**Rhox9, Homeobox protein GPBOX in Mus musculus [Q9EQM5]**

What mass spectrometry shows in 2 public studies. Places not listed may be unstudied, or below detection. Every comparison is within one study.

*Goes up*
* single pre-implantation mouse embryos | FOXO inhibitor vs none, both under mTOR inhibitor for 5 days | quantified only in 5 d mTORi + FOXOi (n=4)
* mouse E14Tg2a embryonic stem cells | epiblast-like stem cells (72 h) vs 2iL ground state | quantified only in EpiLSC (n=3)
* mouse E14Tg2a embryonic stem cells | 2iL to serum/LIF for 3 days vs 2iL | quantified only in SL day 3 (n=3)
* mouse E14Tg2a embryonic stem cells | 2iL to serum/LIF for 7 days vs 2iL | quantified only in SL day 7 (n=3)
* mouse E14Tg2a embryonic stem cells | PD0325901 only (CHIR99021 withdrawn) for 1 day vs 2iL | 3.1x (n=3)
* mouse E14Tg2a embryonic stem cells | PD0325901 only (CHIR99021 withdrawn) for 3 days vs 2iL | 3.5x (n=3)

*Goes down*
* mouse E14Tg2a embryonic stem cells | CHIR99021 only (PD0325901 withdrawn) for 3 days vs 2iL | quantified only in 2iL control (n=3)